## Translation initiation factor eIF2B subunit alpha (gcn3) in Schizosaccharomyces pombe

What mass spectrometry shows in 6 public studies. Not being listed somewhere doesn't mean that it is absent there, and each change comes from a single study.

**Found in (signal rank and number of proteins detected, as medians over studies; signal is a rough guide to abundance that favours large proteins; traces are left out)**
- cultured cells [rank 1300 of 2400 (4 studies, 560 to 1400)]

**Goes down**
- phosphate-free medium for 8 h vs before starvation — Schizosaccharomyces pombe whole-cell lysates — 1.3-fold
- phosphate-free medium for 12 h vs before starvation — Schizosaccharomyces pombe whole-cell lysates — 1.4-fold
- phosphate-free medium for 24 h vs before starvation — Schizosaccharomyces pombe whole-cell lysates — 1.8-fold
- phosphate starvation for 12 h vs phosphate-replete medium — culture medium of Schizosaccharomyces pombe cells grown in defined synthetic medium for 12 h — 1.9-fold (n=3)